## FA 16:3

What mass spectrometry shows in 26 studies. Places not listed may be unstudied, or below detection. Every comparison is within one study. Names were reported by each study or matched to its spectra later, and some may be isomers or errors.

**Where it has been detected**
  blood plasma (Homo sapiens) [5 studies]
  blood plasma (Mus musculus) [3 studies]
  blood serum (Mus musculus) [3 studies]
  basal ganglia (Mus musculus) [2 studies]
  cerebellum (Mus musculus) [2 studies]
  cerebral cortex (Mus musculus) [2 studies]
  hippocampus (Mus musculus) [2 studies]
  hypothalamus (Mus musculus) [2 studies]
  medulla (Mus musculus) [2 studies]
  midbrain (Mus musculus) [2 studies]
  olfactory bulb (Mus musculus) [2 studies]
  pons (Mus musculus) [2 studies]
  thalamus (Mus musculus) [2 studies]
  colon contents (Mus musculus) [2 studies]
  cecal contents (Mus musculus) [2 studies]
  right ventricle (Rattus norvegicus) [2 studies]
  aerial parts (Arabidopsis thaliana) [1 study]
  edible part (Daucus carota) [1 study]
  edible part (Glycine max) [1 study]
  feces (Homo sapiens) [1 study]
  left ventricle (Homo sapiens) [1 study]
  adrenal gland (Mus musculus) [1 study]
  brown adipose tissue (Mus musculus) [1 study]
  kidney (Mus musculus) [1 study]
  small intestine (Mus musculus) [1 study]
  white adipose tissue (Mus musculus) [1 study]
  feces (Mus musculus) [1 study]
  cecum (Mus musculus with Escherichia coli) [1 study]
  cecum (Mus musculus) [1 study]
  heart (Mus musculus) [1 study]
  melanoma tumor (Mus musculus) [1 study]
  stomach contents (Mus musculus) [1 study]
  proximal small intestine contents (Mus musculus) [1 study]
  mid small intestine contents (Mus musculus) [1 study]
  distal small intestine contents (Mus musculus) [1 study]
  blood plasma (Rattus norvegicus) [1 study]
  edible part (Spinacia oleracea) [1 study]
  feces (microbial community with Homo sapiens) [1 study]

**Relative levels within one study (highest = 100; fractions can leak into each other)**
  Mus musculus: cerebellum 100, olfactory bulb 97, hypothalamus 74, thalamus 72, down to pons 35

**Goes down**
  amoxicillin vs vehicle [luminal contents of the cecum of C57BL/6 mice]: 1.7-fold (n=6)
  amoxicillin vs vehicle [luminal contents of the colon of C57BL/6 mice]: 1.8-fold (n=5)